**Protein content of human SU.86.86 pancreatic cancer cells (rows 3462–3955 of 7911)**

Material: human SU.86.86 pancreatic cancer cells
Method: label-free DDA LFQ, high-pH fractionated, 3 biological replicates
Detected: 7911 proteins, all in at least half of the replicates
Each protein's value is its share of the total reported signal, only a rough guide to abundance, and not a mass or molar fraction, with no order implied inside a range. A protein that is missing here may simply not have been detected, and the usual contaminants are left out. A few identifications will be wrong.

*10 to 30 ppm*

| gene name | protein |
| --- | --- |
| AAMP | Angio-associated migratory cell protein |
| AARSD1 | Alanyl-tRNA editing protein Aarsd1 |
| AASDHPPT | L-aminoadipate-semialdehyde dehydrogenase-phosphopantetheinyl transferase |
| AASS | Alpha-aminoadipic semialdehyde synthase, mitochondrial |
| ABCB7 | Iron-sulfur clusters transporter ABCB7, mitochondrial |
| ABT1 | Activator of basal transcription 1 |
| ACAD8 | Isobutyryl-CoA dehydrogenase, mitochondrial |
| ACADS | Short-chain specific acyl-CoA dehydrogenase, mitochondrial |
| ACOX3 | Peroxisomal acyl-coenzyme A oxidase 3 |
| ACSF3 | Malonate--CoA ligase ACSF3, mitochondrial |
| ACSS2 | Acetyl-coenzyme A synthetase, cytoplasmic |
| ACTR10 | Actin-related protein 10 |
| ACTR1B | Beta-centractin |
| ADPRS | ADP-ribosylhydrolase ARH3 |
| AFAP1 | Actin filament-associated protein 1 |
| AFF4 | AF4/FMR2 family member 4 |
| AGGF1 | Angiogenic factor with G patch and FHA domains 1 |
| AGL | Glycogen debranching enzyme |
| AGPAT1 | 1-acyl-sn-glycerol-3-phosphate acyltransferase alpha |
| AGPAT5 | 1-acyl-sn-glycerol-3-phosphate acyltransferase epsilon |
| AGTRAP | Type-1 angiotensin II receptor-associated protein |
| AHR | Aryl hydrocarbon receptor |
| ALG10B | Dol-P-Glc:Glc(2)Man(9)GlcNAc(2)-PP-Dol alpha-1,2-glucosyltransferase |
| ALOX5AP | Arachidonate 5-lipoxygenase-activating protein |
| ANKRD22 | Ankyrin repeat domain-containing protein 22 |
| APOOL | MICOS complex subunit MIC27 |
| ARFGEF3 | Brefeldin A-inhibited guanine nucleotide-exchange protein 3 |
| ARFRP1 | ADP-ribosylation factor-related protein 1 |
| ARHGAP17 | Rho GTPase-activating protein 17 |
| ARHGEF1 | Rho guanine nucleotide exchange factor 1 |
| ARID2 | AT-rich interactive domain-containing protein 2 |
| ATF7IP | Activating transcription factor 7-interacting protein 1 |
| ATP13A1 | Endoplasmic reticulum transmembrane helix translocase |
| ATP13A2 | Polyamine-transporting ATPase 13A2 |
| ATP6AP2 | Renin receptor |
| ATP6V1E1 | V-type proton ATPase subunit E 1 |
| ATRIP | ATR-interacting protein |
| B3GAT3 | Galactosylgalactosylxylosylprotein 3-beta-glucuronosyltransferase 3 |
| B4GALT5 | Beta-1,4-galactosyltransferase 5 |
| BAX | Apoptosis regulator BAX |
| BCAR1 | Breast cancer anti-estrogen resistance protein 1 |
| BCL2L1 | Bcl-2-like protein 1 |
| BET1L | BET1-like protein |
| BRCC3 | Lys-63-specific deubiquitinase BRCC36 |
| BROX | BRO1 domain-containing protein BROX |
| BTG3 | Protein BTG3 |
| BUD13 | BUD13 homolog |
| BUD31 | Protein BUD31 homolog |
| C17orf75 | Protein Njmu-R1 |
| CACNA2D1 | Voltage-dependent calcium channel subunit alpha-2/delta-1 |
| CAMK2G | Calcium/calmodulin-dependent protein kinase type II subunit gamma |
| CCDC124 | Coiled-coil domain-containing protein 124 |
| CCNH | Cyclin-H |
| CCNL1 | Cyclin-L1 |
| CCZ1/CCZ1B | Vacuolar fusion protein CCZ1 homolog |
| CD82 | CD82 antigen |
| CDC16 | Cell division cycle protein 16 homolog |
| CDC20 | Cell division cycle protein 20 homolog |
| CDH6 | Cadherin-6 |
| CDK5 | Cyclin-dependent kinase 5 |
| CDS1 | Phosphatidate cytidylyltransferase 1 |
| CENPC | Centromere protein C |
| CFAP20 | Cilia- and flagella-associated protein 20 |
| CFDP1 | Craniofacial development protein 1 |
| CHAF1A | Chromatin assembly factor 1 subunit A |
| CHAF1B | Chromatin assembly factor 1 subunit B |
| CHRAC1 | Chromatin accessibility complex protein 1 |
| CIB1 | Calcium and integrin-binding protein 1 |
| CKAP2 | Cytoskeleton-associated protein 2 |
| CLCN7 | H(+)/Cl(-) exchange transporter 7 |
| CLDND1 | Claudin domain-containing protein 1 |
| CLIP2 | CAP-Gly domain-containing linker protein 2 |
| CLK3 | Dual specificity protein kinase CLK3 |
| CLSTN1 | Calsyntenin-1 |
| CLU | Clusterin |
| CNNM3 | Metal transporter CNNM3 |
| CNOT10 | CCR4-NOT transcription complex subunit 10 |
| COL18A1 | Collagen alpha-1(XVIII) chain |
| COPS7B | COP9 signalosome complex subunit 7b |
| COX15 | Heme A synthase COX15 |
| CRAT | Carnitine O-acetyltransferase |
| CSK | Tyrosine-protein kinase CSK |
| CSNK1G3 | Casein kinase I isoform gamma-3 |
| CTDSPL2 | CTD small phosphatase-like protein 2 |
| CTHRC1 | Collagen triple helix repeat-containing protein 1 |
| CTSL | Procathepsin L |
| CWC15 | Spliceosome-associated protein CWC15 homolog |
| CXADR | Coxsackievirus and adenovirus receptor |
| CYB5A | Cytochrome b5 |
| CYB5R2 | NADH-cytochrome b5 reductase 2 |
| CYP20A1 | Cytochrome P450 20A1 |
| DAAM1 | Disheveled-associated activator of morphogenesis 1 |
| DAG1 | Dystroglycan 1 |
| DCAKD | Dephospho-CoA kinase domain-containing protein |
| DCK | Deoxycytidine kinase |
| DCP1A | mRNA-decapping enzyme 1A |
| DCXR | L-xylulose reductase |
| DDB2 | DNA damage-binding protein 2 |
| DDI2 | Protein DDI1 homolog 2 |
| DDR1 | Epithelial discoidin domain-containing receptor 1 |
| DECR2 | Peroxisomal 2,4-dienoyl-CoA reductase [(3E)-enoyl-CoA-producing] |
| DENND2B | DENN domain-containing protein 2B |
| DENR | Density-regulated protein |
| DEPDC1 | DEP domain-containing protein 1A |
| DHPS | Deoxyhypusine synthase |
| DHX35 | Probable ATP-dependent RNA helicase DHX35 |
| DLG3 | Disks large homolog 3 |
| DLGAP5 | Disks large-associated protein 5 |
| DNMBP | Dynamin-binding protein |
| DOCK10 | Dedicator of cytokinesis protein 10 |
| DPY19L1 | Protein C-mannosyl-transferase DPY19L1 |
| DRAP1 | Dr1-associated corepressor |
| DRG2 | Developmentally-regulated GTP-binding protein 2 |
| DSCC1 | Sister chromatid cohesion protein DCC1 |
| DTX2 | Probable E3 ubiquitin-protein ligase DTX2 |
| DYNLT1 | Dynein light chain Tctex-type 1 |
| DYSF | Dysferlin |
| EBP | 3-beta-hydroxysteroid-Delta(8),Delta(7)-isomerase |
| ECI2 | Enoyl-CoA delta isomerase 2 |
| ECSIT | Evolutionarily conserved signaling intermediate in Toll pathway, mitochondrial |
| EFNB2 | Ephrin-B2 |
| EHMT1 | Histone-lysine N-methyltransferase EHMT1 |
| EHMT2 | Histone-lysine N-methyltransferase EHMT2 |
| EIF2AK4 | eIF-2-alpha kinase GCN2 |
| EIF2D | Eukaryotic translation initiation factor 2D |
| ELF1 | ETS-related transcription factor Elf-1 |
| ELMOD2 | ELMO domain-containing protein 2 |
| ELOVL5 | Very long chain fatty acid elongase 5 |
| EMC4 | ER membrane protein complex subunit 4 |
| ERCC5 | DNA excision repair protein ERCC-5 |
| EREG | Proepiregulin |
| ERN1 | Serine/threonine-protein kinase/endoribonuclease IRE1 |
| EXOC6B | Exocyst complex component 6B |
| EXOC8 | Exocyst complex component 8 |
| EXT2 | Exostosin-2 |
| FAF1 | FAS-associated factor 1 |
| FAM111B | Serine protease FAM111B |
| FAM177A1 | Protein FAM177A1 |
| FASTKD5 | FAST kinase domain-containing protein 5, mitochondrial |
| FECH | Ferrochelatase, mitochondrial |
| FGD4 | FYVE, RhoGEF and PH domain-containing protein 4 |
| FMNL1 | Formin-like protein 1 |
| FOXRED1 | FAD-dependent oxidoreductase domain-containing protein 1 |
| FRYL | Protein furry homolog-like |
| FTH1 | Ferritin heavy chain |
| FYTTD1 | UAP56-interacting factor |
| FZD6 | Frizzled-6 |
| GALNS | N-acetylgalactosamine-6-sulfatase |
| GALNT12 | Polypeptide N-acetylgalactosaminyltransferase 12 |
| GAPVD1 | GTPase-activating protein and VPS9 domain-containing protein 1 |
| GCLC | Glutamate--cysteine ligase catalytic subunit |
| GDAP2 | Ganglioside-induced differentiation-associated protein 2 |
| GGCT | Gamma-glutamylcyclotransferase |
| GLA | Alpha-galactosidase A |
| GMPPA | Mannose-1-phosphate guanylyltransferase regulatory subunit alpha |
| GNL1 | Guanine nucleotide-binding protein-like 1 |
| GNL3L | Guanine nucleotide-binding protein-like 3-like protein |
| GPATCH1 | G patch domain-containing protein 1 |
| GPHN | Gephyrin |
| GRB2 | Growth factor receptor-bound protein 2 |
| GRIPAP1 | GRIP1-associated protein 1 |
| GRPEL2 | GrpE protein homolog 2, mitochondrial |
| GSE1 | Genetic suppressor element 1 |
| GSTM3 | Glutathione S-transferase Mu 3 |
| GTF2H4 | General transcription factor IIH subunit 4 |
| GUK1 | Guanylate kinase |
| HACD2 | Very-long-chain (3R)-3-hydroxyacyl-CoA dehydratase 2 |
| HDAC3 | Histone deacetylase 3 |
| HDGFL3 | Hepatoma-derived growth factor-related protein 3 |
| HEATR5B | HEAT repeat-containing protein 5B |
| HERC4 | Probable E3 ubiquitin-protein ligase HERC4 |
| HINT3 | Adenosine 5'-monophosphoramidase HINT3 |
| HLA-DRA | HLA class II histocompatibility antigen, DR alpha chain |
| HOOK3 | Protein Hook homolog 3 |
| HSD17B8 | (3R)-3-hydroxyacyl-CoA dehydrogenase |
| HSDL1 | Inactive hydroxysteroid dehydrogenase-like protein 1 |
| HSF1 | Heat shock factor protein 1 |
| HYCC1 | Hyccin |
| IFIT1 | Antiviral innate immune response effector IFIT1 |
| IFITM3 | Interferon-induced transmembrane protein 3 |
| IFT25 | Intraflagellar transport protein 25 homolog |
| IGFBP3 | Insulin-like growth factor-binding protein 3 |
| IL4I1 | L-amino-acid oxidase |
| IMPDH1 | Inosine-5'-monophosphate dehydrogenase 1 |
| INTS12 | Integrator complex subunit 12 |
| IRF2BP1 | Interferon regulatory factor 2-binding protein 1 |
| ISG20L2 | Interferon-stimulated 20 kDa exonuclease-like 2 |
| ITGA1 | Integrin alpha-1 |
| ITM2C | Integral membrane protein 2C |
| ITPRIPL2 | Inositol 1,4,5-trisphosphate receptor-interacting protein-like 2 |
| ITSN2 | Intersectin-2 |
| KDM5A | Lysine-specific demethylase 5A |
| KDM5C | Lysine-specific demethylase 5C |
| KDSR | 3-ketodihydrosphingosine reductase |
| KEAP1 | Kelch-like ECH-associated protein 1 |
| KHDC4 | KH homology domain-containing protein 4 |
| KIAA0319L | Dyslexia-associated protein KIAA0319-like protein |
| KIF14 | Kinesin-like protein KIF14 |
| KNTC1 | Kinetochore-associated protein 1 |
| KPNA1 | Importin subunit alpha-5 |
| KYAT3 | Kynurenine--oxoglutarate transaminase 3 |
| LAMTOR3 | Ragulator complex protein LAMTOR3 |
| LAMTOR5 | Ragulator complex protein LAMTOR5 |
| LARP4 | La-related protein 4 |
| LGALS8 | Galectin-8 |
| LIPG | Endothelial lipase |
| LRRC8E | Volume-regulated anion channel subunit LRRC8E |
| LTV1 | Protein LTV1 homolog |
| LUC7L | Putative RNA-binding protein Luc7-like 1 |
| LYPLA2 | Acyl-protein thioesterase 2 |
| LZIC | Protein LZIC |
| MAD2L1 | Mitotic spindle assembly checkpoint protein MAD2A |
| MAFK | Transcription factor MafK |
| MAGED2 | Melanoma-associated antigen D2 |
| MAP2K2 | Dual specificity mitogen-activated protein kinase kinase 2 |
| MAP7D1 | MAP7 domain-containing protein 1 |
| MAPK13 | Mitogen-activated protein kinase 13 |
| MAPK14 | Mitogen-activated protein kinase 14 |
| MARS2 | Methionine--tRNA ligase, mitochondrial |
| MCAM | Cell surface glycoprotein MUC18 |
| MCTS1 | Malignant T-cell-amplified sequence 1 |
| MED12 | Mediator of RNA polymerase II transcription subunit 12 |
| MED16 | Mediator of RNA polymerase II transcription subunit 16 |
| METTL15 | 12S rRNA N(4)-cytidine methyltransferase METTL15 |
| MGST2 | Microsomal glutathione S-transferase 2 |
| MICAL3 | [F-actin]-monooxygenase MICAL3 |
| MINPP1 | Multiple inositol polyphosphate phosphatase 1 |
| MIOS | GATOR2 complex protein MIOS |
| MOB1A | MOB kinase activator 1A |
| MORF4L2 | Mortality factor 4-like protein 2 |
| MPZL1 | Myelin protein zero-like protein 1 |
| MRPL10 | Large ribosomal subunit protein uL10m |
| MRPL2 | Large ribosomal subunit protein uL2m |
| MRPL22 | Large ribosomal subunit protein uL22m |
| MRPL27 | Large ribosomal subunit protein bL27m |
| MRPL33 | Large ribosomal subunit protein bL33m |
| MRPL34 | Large ribosomal subunit protein bL34m |
| MRPS14 | Small ribosomal subunit protein uS14m |
| MRPS18A | Large ribosomal subunit protein mL66 |
| MRPS24 | Small ribosomal subunit protein uS3m |
| MRPS6 | Small ribosomal subunit protein bS6m |
| MT-ATP6 | ATP synthase F(0) complex subunit a |
| MTA3 | Metastasis-associated protein MTA3 |
| MYCBP | c-Myc-binding protein |
| MYO5C | Unconventional myosin-Vc |
| NAGLU | Alpha-N-acetylglucosaminidase |
| NDRG3 | Protein NDRG3 |
| NDUFAF3 | NADH dehydrogenase [ubiquinone] 1 alpha subcomplex assembly factor 3 |
| NDUFAF4 | NADH dehydrogenase [ubiquinone] 1 alpha subcomplex assembly factor 4 |
| NDUFB11 | NADH dehydrogenase [ubiquinone] 1 beta subcomplex subunit 11, mitochondrial |
| NDUFC2/NDUFC2-KCTD14 | NADH dehydrogenase [ubiquinone] 1 subunit C2 |
| NDUFS7 | NADH dehydrogenase [ubiquinone] iron-sulfur protein 7, mitochondrial |
| NELFCD | Negative elongation factor C/D |
| NELFE | Negative elongation factor E |
| NEU1 | Sialidase-1 |
| NFKB2 | Nuclear factor NF-kappa-B p100 subunit |
| NFRKB | Nuclear factor related to kappa-B-binding protein |
| NIPSNAP3A | Protein NipSnap homolog 3A |
| NKAP | NF-kappa-B-activating protein |
| NKTR | NK-tumor recognition protein |
| NR2F2/NR2F1 | COUP transcription factor 2 |
| NUDT4B | Diphosphoinositol polyphosphate phosphohydrolase NUDT4B |
| NUF2 | Kinetochore protein Nuf2 |
| NUSAP1 | Nucleolar and spindle-associated protein 1 |
| OSBPL9 | Oxysterol-binding protein-related protein 9 |
| OSTF1 | Osteoclast-stimulating factor 1 |
| OXSR1 | Serine/threonine-protein kinase OSR1 |
| PAK1IP1 | p21-activated protein kinase-interacting protein 1 |
| PARP9 | Protein mono-ADP-ribosyltransferase PARP9 |
| PATL1 | Protein PAT1 homolog 1 |
| PBDC1 | Protein PBDC1 |
| PCDH7 | Protocadherin-7 |
| PDCL3 | Phosducin-like protein 3 |
| PDE4DIP | Myomegalin |
| PDF | Peptide deformylase, mitochondrial |
| PEDS1 | Plasmanylethanolamine desaturase 1 |
| PHF2 | Lysine-specific demethylase PHF2 |
| PHLDA2 | Pleckstrin homology-like domain family A member 2 |
| PIP5K1A | Phosphatidylinositol 4-phosphate 5-kinase type-1 alpha |
| PIR | Pirin |
| PISD | Phosphatidylserine decarboxylase proenzyme, mitochondrial |
| PLPBP | Pyridoxal phosphate homeostasis protein |
| PLSCR3 | Phospholipid scramblase 3 |
| PMM2 | Phosphomannomutase 2 |
| PNPO | Pyridoxine-5'-phosphate oxidase |
| POFUT2 | GDP-fucose protein O-fucosyltransferase 2 |
| POGLUT1 | Protein O-glucosyltransferase 1 |
| POLB | DNA polymerase beta |
| POLD3 | DNA polymerase delta subunit 3 |
| POLG | DNA polymerase subunit gamma-1 |
| POLR1F | DNA-directed RNA polymerase I subunit RPA43 |
| POLR2H | DNA-directed RNA polymerases I, II, and III subunit RPABC3 |
| POP7 | Ribonuclease P protein subunit p20 |
| PPCS | Phosphopantothenate--cysteine ligase |
| PPIL2 | RING-type E3 ubiquitin-protein ligase PPIL2 |
| PPP1R14B | Protein phosphatase 1 regulatory subunit 14B |
| PPP2R2A | Serine/threonine-protein phosphatase 2A 55 kDa regulatory subunit B alpha isoform |
| PPP4R1 | Serine/threonine-protein phosphatase 4 regulatory subunit 1 |
| PPP4R3B | Serine/threonine-protein phosphatase 4 regulatory subunit 3B |
| PPP6C | Serine/threonine-protein phosphatase 6 catalytic subunit |
| PRIM1 | DNA primase small subunit |
| PRIM2 | DNA primase large subunit |
| PRKAA1 | 5'-AMP-activated protein kinase catalytic subunit alpha-1 |
| PRKACB | cAMP-dependent protein kinase catalytic subunit beta |
| PRKCD | Protein kinase C delta type |
| PRPF38A | Pre-mRNA-splicing factor 38A |
| PRPF39 | Pre-mRNA-processing factor 39 |
| PRSS22 | Brain-specific serine protease 4 |
| PSEN1 | Presenilin-1 |
| PTBP2 | Polypyrimidine tract-binding protein 2 |
| PTCD1 | Pentatricopeptide repeat-containing protein 1, mitochondrial |
| PTPN12 | Tyrosine-protein phosphatase non-receptor type 12 |
| PTPN6 | Tyrosine-protein phosphatase non-receptor type 6 |
| PTPRE | Receptor-type tyrosine-protein phosphatase epsilon |
| PTTG1IP | Pituitary tumor-transforming gene 1 protein-interacting protein |
| PUM2 | Pumilio homolog 2 |
| PYCARD | Apoptosis-associated speck-like protein containing a CARD |
| PYCR3 | Pyrroline-5-carboxylate reductase 3 |
| QTRT1 | Queuine tRNA-ribosyltransferase catalytic subunit 1 |
| QTRT2 | Queuine tRNA-ribosyltransferase accessory subunit 2 |
| RAB27B | Ras-related protein Rab-27B |
| RAB5B | Ras-related protein Rab-5B |
| RAB8B | Ras-related protein Rab-8B |
| RAB9A | Ras-related protein Rab-9A |
| RAD23A | UV excision repair protein RAD23 homolog A |
| RAP2C | Ras-related protein Rap-2c |
| RASEF | Ras and EF-hand domain-containing protein |
| RB1CC1 | RB1-inducible coiled-coil protein 1 |
| RBFOX2 | RNA binding protein fox-1 homolog 2 |
| RBM15B | Putative RNA-binding protein 15B |
| RBMS1 | RNA-binding motif, single-stranded-interacting protein 1 |
| RDH13 | Retinol dehydrogenase 13 |
| REEP4 | Receptor expression-enhancing protein 4 |
| RELA | Transcription factor p65 |
| REPS1 | RalBP1-associated Eps domain-containing protein 1 |
| RHBDF2 | Inactive rhomboid protein 2 |
| RHOBTB3 | Rho-related BTB domain-containing protein 3 |
| RIC8A | Chaperone Ric-8A |
| RIN1 | Ras and Rab interactor 1 |
| RINT1 | RAD50-interacting protein 1 |
| RMND1 | Required for meiotic nuclear division protein 1 homolog |
| RNASEH2B | Ribonuclease H2 subunit B |
| RNASEH2C | Ribonuclease H2 subunit C |
| RPF1 | Ribosome production factor 1 |
| RPIA | Ribose-5-phosphate isomerase |
| RPS27L | Ribosomal protein eS27-like |
| RPUSD2 | Pseudouridylate synthase RPUSD2 |
| RRAGC | Ras-related GTP-binding protein C |
| RRP15 | RRP15-like protein |
| RTEL1 | Regulator of telomere elongation helicase 1 |
| RTF2 | Replication termination factor 2 |
| RTKN | Rhotekin |
| RXRB | Retinoic acid receptor RXR-beta |
| SAMD9 | Sterile alpha motif domain-containing protein 9 |
| SAP130 | Histone deacetylase complex subunit SAP130 |
| SAR1B | Small COPII coat GTPase SAR1B |
| SCAF1 | Splicing factor, arginine/serine-rich 19 |
| SCAMP1 | Secretory carrier-associated membrane protein 1 |
| SCARB1 | Scavenger receptor class B member 1 |
| SDR16C5 | Epidermal retinol dehydrogenase 2 |
| SDSL | Serine dehydratase-like |
| SEC24A | Protein transport protein Sec24A |
| SELENOI | Ethanolaminephosphotransferase 1 |
| SELENOS | Selenoprotein S |
| SEMA4B | Semaphorin-4B |
| SERINC1 | Serine incorporator 1 |
| SERPINB6 | Serpin B6 |
| SETD7 | Histone-lysine N-methyltransferase SETD7 |
| SFSWAP | Splicing factor, suppressor of white-apricot homolog |
| SGTA | Small glutamine-rich tetratricopeptide repeat-containing protein alpha |
| SH3BGRL2 | SH3 domain-binding glutamic acid-rich-like protein 2 |
| SH3GL1 | Endophilin-A2 |
| SH3GLB2 | Endophilin-B2 |
| SHC1 | SHC-transforming protein 1 |
| SIN3B | Paired amphipathic helix protein Sin3b |
| SIRT1 | NAD-dependent protein deacetylase sirtuin-1 |
| SIX4 | Homeobox protein SIX4 |
| SLAIN2 | SLAIN motif-containing protein 2 |
| SLC20A1 | Sodium-dependent phosphate transporter 1 |
| SLC30A7 | Zinc transporter 7 |
| SLC35E1 | Solute carrier family 35 member E1 |
| SLC35F2 | Solute carrier family 35 member F2 |
| SLC38A1 | Sodium-coupled neutral amino acid symporter 1 |
| SLC43A3 | Equilibrative nucleobase transporter 1 |
| SLC44A1 | Choline transporter-like protein 1 |
| SLC44A2 | Choline transporter-like protein 2 |
| SLC5A6 | Sodium-dependent multivitamin transporter |
| SLC67A1 | Solute carrier family 67 member A1 |
| SLC7A11 | Cystine/glutamate transporter |
| SLCO4A1 | Solute carrier organic anion transporter family member 4A1 |
| SNIP1 | Smad nuclear-interacting protein 1 |
| SNRPF | Small nuclear ribonucleoprotein F |
| SNX17 | Sorting nexin-17 |
| SNX25 | Sorting nexin-25 |
| SP1 | Transcription factor Sp1 |
| SPANXB1 | Sperm protein associated with the nucleus on the X chromosome B1 |
| SPART | Spartin |
| SPNS1 | Protein spinster homolog 1 |
| SPRYD4 | SPRY domain-containing protein 4 |
| SRI | Sorcin |
| SRP19 | Signal recognition particle 19 kDa protein |
| ST3GAL4 | CMP-N-acetylneuraminate-beta-galactosamide-alpha-2,3-sialyltransferase 4 |
| STAM2 | Signal transducing adapter molecule 2 |
| STEAP1 | STEAP1 protein |
| STOM | Stomatin |
| STRIP1 | Striatin-interacting protein 1 |
| SUDS3 | Sin3 histone deacetylase corepressor complex component SDS3 |
| SYTL1 | Synaptotagmin-like protein 1 |
| TAF10 | Transcription initiation factor TFIID subunit 10 |
| TAF5 | Transcription initiation factor TFIID subunit 5 |
| TAF6 | Transcription initiation factor TFIID subunit 6 |
| TAPBPL | Tapasin-related protein |
| TAPT1 | Transmembrane anterior posterior transformation protein 1 homolog |
| TATDN1 | Deoxyribonuclease TATDN1 |
| TBC1D30 | TBC1 domain family member 30 |
| TBK1 | Serine/threonine-protein kinase TBK1 |
| TCAF1 | TRPM8 channel-associated factor 1 |
| TFCP2 | Alpha-globin transcription factor CP2 |
| THOC3 | THO complex subunit 3 |
| TIMELESS | Protein timeless homolog |
| TIMM13 | Mitochondrial import inner membrane translocase subunit Tim13 |
| TIPRL | TIP41-like protein |
| TJAP1 | Tight junction-associated protein 1 |
| TK1 | Thymidine kinase, cytosolic |
| TLK2 | Serine/threonine-protein kinase tousled-like 2 |
| TMCC3 | Transmembrane and coiled-coil domain protein 3 |
| TMCO3 | Transmembrane and coiled-coil domain-containing protein 3 |
| TMED3 | Transmembrane emp24 domain-containing protein 3 |
| TMEM115 | Transmembrane protein 115 |
| TMEM181 | Transmembrane protein 181 |
| TMEM209 | Transmembrane protein 209 |
| TMEM30A | Cell cycle control protein 50A |
| TMEM41B | Transmembrane protein 41B |
| TMEM65 | Transmembrane protein 65 |
| TMEM68 | DGAT1/2-independent enzyme synthesizing storage lipids |
| TMEM87B | Transmembrane protein 87B |
| TNFRSF10B | Tumor necrosis factor receptor superfamily member 10B |
| TNIP1 | TNFAIP3-interacting protein 1 |
| TOMM7 | Mitochondrial import receptor subunit TOM7 homolog |
| TOPBP1 | DNA topoisomerase 2-binding protein 1 |
| TOR4A | Torsin-4A |
| TRERF1 | Transcriptional-regulating factor 1 |
| TRIM24 | Transcription intermediary factor 1-alpha |
| TRIM32 | E3 ubiquitin-protein ligase TRIM32 |
| TRIM59 | Tripartite motif-containing protein 59 |
| TRIP4 | Activating signal cointegrator 1 |
| TRIR | Telomerase RNA component interacting RNase |
| TSPAN15 | Tetraspanin-15 |
| TTC17 | Tetratricopeptide repeat protein 17 |
| TTK | Dual specificity protein kinase TTK |
| TUBGCP2 | Gamma-tubulin complex component 2 |
| TUT1 | Speckle targeted PIP5K1A-regulated poly(A) polymerase |
| TYMP | Thymidine phosphorylase |
| UBA5 | Ubiquitin-like modifier-activating enzyme 5 |
| UBE2H | Ubiquitin-conjugating enzyme E2 H |
| UBE2J1 | Ubiquitin-conjugating enzyme E2 J1 |
| UBE2L6 | Ubiquitin/ISG15-conjugating enzyme E2 L6 |
| UBE2O | (E3-independent) E2 ubiquitin-conjugating enzyme |
| UBE2S | Ubiquitin-conjugating enzyme E2 S |
| UBE4B | Ubiquitin conjugation factor E4 B |
| UBR1 | E3 ubiquitin-protein ligase UBR1 |
| UBR2 | E3 ubiquitin-protein ligase UBR2 |
| UCK2 | Uridine-cytidine kinase 2 |
| UGCG | Ceramide glucosyltransferase |
| UHRF2 | E3 ubiquitin-protein ligase UHRF2 |
| UQCC1 | Ubiquinol-cytochrome c reductase complex assembly factor 1 |
| USE1 | Vesicle transport protein USE1 |
| USF2 | Upstream stimulatory factor 2 |
| USP13 | Ubiquitin carboxyl-terminal hydrolase 13 |
| USP28 | Ubiquitin carboxyl-terminal hydrolase 28 |
| USP3 | Ubiquitin carboxyl-terminal hydrolase 3 |
| USP33 | Ubiquitin carboxyl-terminal hydrolase 33 |
| UTP23 | rRNA-processing protein UTP23 homolog |
| VAMP7 | Vesicle-associated membrane protein 7 |
| VARS2 | Valine--tRNA ligase, mitochondrial |
| VEZT | Vezatin |
| VMA22 | Vacuolar ATPase assembly protein VMA22 |
| VPS35L | VPS35 endosomal protein-sorting factor-like |
| VPS53 | Vacuolar protein sorting-associated protein 53 homolog |
| WASF2 | Actin-binding protein WASF2 |
| WASHC4 | WASH complex subunit 4 |
| WDR4 | tRNA (guanine-N(7)-)-methyltransferase non-catalytic subunit WDR4 |
| XPC | DNA repair protein complementing XP-C cells |
| YAP1 | Transcriptional coactivator YAP1 |
| ZC3H7A | Zinc finger CCCH domain-containing protein 7A |
| ZC3HC1 | Zinc finger C3HC-type protein 1 |
| ZFYVE16 | Zinc finger FYVE domain-containing protein 16 |
| ZGPAT | Zinc finger CCCH-type with G patch domain-containing protein |
| ZHX2 | Zinc fingers and homeoboxes protein 2 |
| ZMIZ2 | Zinc finger MIZ domain-containing protein 2 |
| ZNF217 | Zinc finger protein 217 |
| ZNF280C | Zinc finger protein 280C |
| ZNF281 | Zinc finger protein 281 |
| ZNF592 | Zinc finger protein 592 |